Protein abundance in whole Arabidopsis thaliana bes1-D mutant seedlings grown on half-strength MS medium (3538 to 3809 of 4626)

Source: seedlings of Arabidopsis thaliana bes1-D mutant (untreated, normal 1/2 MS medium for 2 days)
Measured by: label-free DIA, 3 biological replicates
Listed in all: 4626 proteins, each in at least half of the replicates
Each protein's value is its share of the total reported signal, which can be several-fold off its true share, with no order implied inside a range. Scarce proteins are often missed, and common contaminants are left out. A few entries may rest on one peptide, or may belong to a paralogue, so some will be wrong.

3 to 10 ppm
gene	protein_name
ABCC2	ABC transporter C family member 2
ABCG11	ABC transporter G family member 11
ACA1	Calcium-transporting ATPase 1
ACA11	Putative calcium-transporting ATPase 11, plasma membrane-type
ACX1	Peroxisomal acyl-coenzyme A oxidase 1
ADT5	Arogenate dehydratase 5, chloroplastic
AGM1	Arabinogalactan O-methyltransferase 1
AGO4	Protein argonaute 4
ALDH22A1	Aldehyde dehydrogenase 22A1
ANN6	Annexin D6
APL2	Glucose-1-phosphate adenylyltransferase large subunit 2, chloroplastic
APX6	Putative L-ascorbate peroxidase 6
At1g01970	Pentatricopeptide repeat-containing protein At1g01970
AT1G03110.1	
At1g08160	Uncharacterized protein At1g08160
At1g09150	(thale cress) hypothetical protein
At1g09160	Probable protein phosphatase 2C 5
At1g11090	(thale cress) hypothetical protein
At1g12850	At1g12850/F13K23_8
At1g14060	(thale cress) hypothetical protein
AT1G14130.1	
At1g14210	Uncharacterized protein
AT1G17210.1	
At1g22800	Putative methyltransferase At1g22800, mitochondrial
AT1G25570.1	
At1g26550	Peptidyl-prolyl cis-trans isomerase
At1g29840	Alpha/beta-Hydrolases superfamily protein
At1g30070	Calcyclin-binding protein
At1g35220	FAM91 carboxy-terminus protein
AT1G36390.1	
At1g44820	At1g44820
At1g48210	Protein kinase superfamily protein
At1g51540	At1g51540
At1g55980	FAD/NAD(P)-binding oxidoreductase family protein
At1g59710	Actin cross-linking protein (DUF569)
At1g64880	S5 DRBM domain-containing protein
At1g65030	At1g65030
At1g66080	Uncharacterized protein
At1g66940	non-specific serine/threonine protein kinase
At1g72175	E3 ubiquitin-protein ligase RNF170-like protein (DUF 1232)
At1g75040	Pathogenesis-related protein 5
At1g75210	Cytosolic IMP-GMP specific 5-nucleotidase, putative
At1g77480	Aspartic proteinase Asp1
At1g77670	At1g77670
At1g77840	Probable eukaryotic translation initiation factor 5-2
At1g78010	TrmE-type G domain-containing protein
At1g80500	Trafficking protein particle complex subunit 2
At2g25310	ER membrane protein complex subunit-like protein (DUF2012)
At2g33845	Expressed protein
At2g35450	Uncharacterized protein At2g35450
At2g38840	Putative guanylate binding protein
At2g44730	Alcohol dehydrogenase transcription factor Myb/SANT-like family protein
At2g45070	Protein transport protein Sec61 subunit beta
At2g47060	Probable receptor-like protein kinase At2g47060
At3g02320	tRNA (guanine(26)-N(2))-dimethyltransferase 2
At3g03570	(thale cress) hypothetical protein
At3g04820	Pseudouridine synthase family protein
At3g07640	(thale cress) hypothetical protein
At3g11800	(thale cress) hypothetical protein
At3g13060	YTH domain-containing family protein
AT3G14900.1	
At3g18760	Translation elongation factor EF1B/ribosomal protein S6 family protein
At3g18790	(thale cress) hypothetical protein
At3g19340	Aminopeptidase (DUF3754)
AT3G23570.1	
At3g26560	Probable pre-mRNA-splicing factor ATP-dependent RNA helicase DEAH5
At3g28040	Probably inactive leucine-rich repeat receptor-like protein kinase At3g28040
At3g28460	Methyltransferase
At3g30841	Metalloenzyme domain-containing protein
At3g46100	Histidine--tRNA ligase, chloroplastic/mitochondrial
At3g46220	E3 UFM1-protein ligase 1 homolog
At3g51130	PHAF1 protein At3g51130
At3g53650	Histone H2B.8
AT3G58110.1	
At3g59650	Large ribosomal subunit protein mL43
At4g00780	MATH domain-containing protein
At4g01210	Uncharacterized protein AT4g01210
At4g08350	Putative transcription elongation factor SPT5 homolog 1
AT4G12290.1	
At4g23620	Ribosomal protein L25/Gln-tRNA synthetase, anti-codon-binding domain-containing protein
At4g24340	At4g24340
At4g25730	Putative rRNA methyltransferase
At4g26650	HnRNP-like protein
At4g28450	DDB1- and CUL4-associated factor 13
At4g31460	Large ribosomal subunit protein bL28m
At4g32605	AT4G32605 protein
At4g36750	Probable NAD(P)H dehydrogenase (quinone) FQR1-like 2
At4g38930	Ubiquitin fusion degradation UFD1 family protein
At5g01010	Uncharacterized protein At5g01010
At5g02280	Trafficking protein particle complex subunit
AT5G06260.1	
At5g07870	HXXXD-type acyl-transferase family protein
At5g09880	Splicing factor-like protein
At5g10020	Probable inactive receptor kinase At5g10020
At5g10770	Aspartyl protease family protein At5g10770
At5g10800	Protein RRC1-like
At5g14680	Adenine nucleotide alpha hydrolases-like superfamily protein
At5g15270	RNA-binding KH domain-containing protein
At5g18200	ADP-glucose phosphorylase
At5g18420	CCR4-NOT transcription complex subunit 11
At5g19680	Protein phosphatase 1 regulatory inhibitor subunit PPP1R7 homolog
At5g22020	At5g22020
AT5G22340.1	
AT5G23200.1	
At5g24710	Uncharacterized protein At5g24710
At5g26110	non-specific serine/threonine protein kinase
At5g28740	Uncharacterized protein
At5g38060	Carboxypeptidase
AT5G40490.1	
At5g42250	Alcohol dehydrogenase-like 7
At5g46420	Uncharacterized protein At5g46420
AT5G51410.1	
At5g54750	Trafficking protein particle complex subunit
AT5G54870.1	
At5g58090	Glucan endo-1,3-beta-glucosidase 6
At5g61450	P-loop containing nucleoside triphosphate hydrolases superfamily protein
At5g64830	Programmed cell death protein 2 C-terminal domain-containing protein
At5g65250	Transmembrane protein
At5g65950	Uncharacterized protein At5g65950
ATS3A	Embryo-specific protein ATS3A
ATS3B	Embryo-specific protein ATS3B
BETAA-AD	Beta-adaptin-like protein A
BETAC-AD	Beta-adaptin-like protein C
BGAL2	Beta-galactosidase 2
BIA1	BAHD acyltransferase BIA1
BIG2	Brefeldin A-inhibited guanine nucleotide-exchange protein 2
BPA1	Binding partner of ACD11 1
BRR2C	DExH-box ATP-dependent RNA helicase DExH14
CASP	Protein CASP
CBSDUFCH2	DUF21 domain-containing protein At1g55930, chloroplastic
CDC25	Dual specificity phosphatase Cdc25
CDKF-1	Cyclin-dependent kinase F-1
CHR11	ISWI chromatin-remodeling complex ATPase CHR11
CKA3	Casein kinase II subunit alpha-3
COAE	Dephospho-CoA kinase
COQ3	Ubiquinone biosynthesis O-methyltransferase, mitochondrial
CPK11	Calcium-dependent protein kinase 11
CPK5	Calcium-dependent protein kinase 5
CPLS1	ATP-dependent Clp protease adapter protein CLPS1, chloroplastic
CPRD49	GDSL esterase/lipase CPRD49
CRK10	Cysteine-rich receptor-like protein kinase 10
CSP4	Cold shock domain-containing protein 4
CXE18	Probable carboxylesterase 18
CYP71A22	Cytochrome P450 71A22
CYP71B12	Cytochrome P450 71B12
CYP71B28	Cytochrome P450 71B28
CYP71B34	Cytochrome P450 71B34
DCI1	Delta(3,5)-Delta(2,4)-dienoyl-CoA isomerase, peroxisomal
DIR13	Dirigent protein 13
DPMS1	Dolichol-phosphate mannosyltransferase subunit 1
ECH	Golgi apparatus membrane protein-like protein ECHIDNA
EHD1	EH domain-containing protein 1
ELP2	Elongator complex protein 2
EXLA1	Expansin-like A1
F6'H1	Feruloyl CoA ortho-hydroxylase 1
FLR1	Leucine-rich repeat protein FLOR 1
FOLD2	Bifunctional protein FolD 2
FTCD-L	Formiminotransferase cyclodeaminase-like protein
FTSH4	ATP-dependent zinc metalloprotease FTSH 4, mitochondrial
FY	Flowering time control protein FY
GAPCP1	Glyceraldehyde-3-phosphate dehydrogenase GAPCP1, chloroplastic
GB210	Nuclear pore complex protein GP210
gpmA1	2,3-bisphosphoglycerate-dependent phosphoglycerate mutase 1
GRXC5	Glutaredoxin-C5, chloroplastic
GSTU5	Glutathione S-transferase U5
HHL1	Protein HHL1, chloroplastic
HNL	Alpha-hydroxynitrile lyase
HOL3	Probable thiol methyltransferase 2
HPAT1	Hydroxyproline O-arabinosyltransferase 1
HPD	4-hydroxyphenylpyruvate dioxygenase
HSFA1D	Heat stress transcription factor A-1d
HXK2	Hexokinase-2
IGMT3	Indole glucosinolate O-methyltransferase 3
ILL2	IAA-amino acid hydrolase ILR1-like 2
INVA	Alkaline/neutral invertase A, mitochondrial
IPS1	Inositol-3-phosphate synthase isozyme 1
JAL9	Jacalin-related lectin 9
JAR1	Jasmonoyl--L-amino acid synthetase JAR1
KCS3	3-ketoacyl-CoA synthase 3
KIN10	SNF1-related protein kinase catalytic subunit alpha KIN10
KIN11	SNF1-related protein kinase catalytic subunit alpha KIN11
KIN13B	Kinesin-like protein KIN-13B
KU80	ATP-dependent DNA helicase 2 subunit KU80
LYM1	LysM domain-containing GPI-anchored protein 1
MAP65-2	65-kDa microtubule-associated protein 2
MAP65-6	65-kDa microtubule-associated protein 6
MBD2	Methyl-CpG-binding domain-containing protein 2
MCM3	DNA replication licensing factor MCM3
MCM7	DNA replication licensing factor MCM7
MEB1	Membrane protein of ER body 1
MEE40	Pentatricopeptide repeat-containing protein At3g53700, chloroplastic
MIC10	MICOS complex subunit MIC10
MOCS3	Adenylyltransferase and sulfurtransferase MOCS3
MPC1	Mitochondrial pyruvate carrier 1
MTV1	Protein MODIFIED TRANSPORT TO THE VACUOLE 1
NAGLU	Alpha-N-acetylglucosaminidase
NDB1	External alternative NAD(P)H-ubiquinone oxidoreductase B1, mitochondrial
NPR5	Regulatory protein NPR5
NRT3.1	High-affinity nitrate transporter 3.1
NSN1	Guanine nucleotide-binding protein-like NSN1
NTR1	Thioredoxin reductase 1, mitochondrial
NUP93A	Nuclear pore complex protein NUP93A
NUP98A	Nuclear pore complex protein NUP98A
OBAP1A	Oil body-associated protein 1A
OVA7	Serine--tRNA ligase, chloroplastic/mitochondrial
P4H10	Probable prolyl 4-hydroxylase 10
PAO	Pheophorbide a oxygenase, chloroplastic
PAP10	Probable plastid-lipid-associated protein 10, chloroplastic
PAP85	Vicilin-like seed storage protein At3g22640
PDF1A	Peptide deformylase 1A, chloroplastic/mitochondrial
PDK	[Pyruvate dehydrogenase (acetyl-transferring)] kinase, mitochondrial
PECT1	Ethanolamine-phosphate cytidylyltransferase
PFD3	Prefoldin subunit 3
PFD6	Prefoldin subunit 6
PFK5	ATP-dependent 6-phosphofructokinase 5, chloroplastic
PHL8	Myb family transcription factor PHL8
PHOX3	Protein PHOX3
PHT2-1	Inorganic phosphate transporter 2-1, chloroplastic
PME61	Probable pectinesterase/pectinesterase inhibitor 61
PP2AB2	Serine/threonine protein phosphatase 2A 55 kDa regulatory subunit B beta isoform
PPC1	Phosphoenolpyruvate carboxylase 1
PRA1B2	PRA1 family protein B2
PRL1	Protein pleiotropic regulatory locus 1
PRMT11	Protein arginine N-methyltransferase 1.1
PUX1	Plant UBX domain-containing protein 1
PYRD	Dihydroorotate dehydrogenase (quinone), mitochondrial
RAD23A	Probable ubiquitin receptor RAD23a
RAPTOR1	Regulatory-associated protein of TOR 1
RBP47B	Polyadenylate-binding protein RBP47B
RBP47B'	Polyadenylate-binding protein RBP47B'
RFC4	Replication factor C subunit 4
RH51	DEAD-box ATP-dependent RNA helicase 51
RKL1	Probable inactive receptor kinase At1g48480
RNR1	Ribonucleoside-diphosphate reductase large subunit
RNS2	Ribonuclease 2
RPL34C	Large ribosomal subunit protein eL34x
RPN8B	26S proteasome non-ATPase regulatory subunit 7 homolog B
RPS15AE	Small ribosomal subunit protein uS8my
RTNLB1	Reticulon-like protein B1
RUS6	Protein root UVB sensitive 6
RZ1C	Glycine-rich RNA-binding protein RZ1C
SBT1.2	Subtilisin-like protease SBT1.2
SEC5A	Exocyst complex component SEC5A
SEH1	Protein SEH1
SMP1	Pre-mRNA-splicing factor SLU7-A
SR34A	Serine/arginine-rich splicing factor SR34A
SRF6	Protein STRUBBELIG-RECEPTOR FAMILY 6
SRP19	Signal recognition particle 19 kDa protein
SSRP1	FACT complex subunit SSRP1
STP4	Sugar transport protein 4
SUS4	Sucrose synthase 4
SVR1	Putative ribosomal large subunit pseudouridine synthase SVR1, chloroplastic
SYP52	Syntaxin-52
TBL45	Protein trichome birefringence-like 45
TGD4	Protein TRIGALACTOSYLDIACYLGLYCEROL 4, chloroplastic
TIM13	Mitochondrial import inner membrane translocase subunit TIM13
TIM44-2	Mitochondrial import inner membrane translocase subunit TIM44-2
TIM8	Mitochondrial import inner membrane translocase subunit TIM8
TMN6	Transmembrane 9 superfamily member 6
U1A	U1 small nuclear ribonucleoprotein A
UBC14	Ubiquitin-conjugating enzyme E2 14
UGE4	UDP-glucose 4-epimerase 4
UGT71C4	Flavonol 3-O-glucosyltransferase UGT71C4
UPF3	Regulator of nonsense transcripts UPF3
URE	Urease
VPS15	Serine/threonine-protein kinase VPS15
VPS36	Vacuolar protein sorting-associated protein 36
VPS39	Vacuolar sorting protein 39
VPS45	Vacuolar protein sorting-associated protein 45 homolog
VTE4	Tocopherol O-methyltransferase, chloroplastic
XI-H	Myosin-14
XTH22	Xyloglucan endotransglucosylase/hydrolase protein 22